## Danio rerio Myotubularin-related protein 13 isoform X2 (sbf2) [A0A2R8PXC7]

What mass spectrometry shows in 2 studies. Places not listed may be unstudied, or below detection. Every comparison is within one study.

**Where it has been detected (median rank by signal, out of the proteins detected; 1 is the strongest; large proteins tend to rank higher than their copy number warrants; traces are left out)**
* sperm	no. 2000 of 4700 (1 study)
* PAC2 cells	no. 4100 of 6400 (1 study)

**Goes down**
* day 14 (stationary phase) vs day 8 (exponential phase) — zebrafish PAC2 embryonic cell line cultured cells — 1.6x (n=4)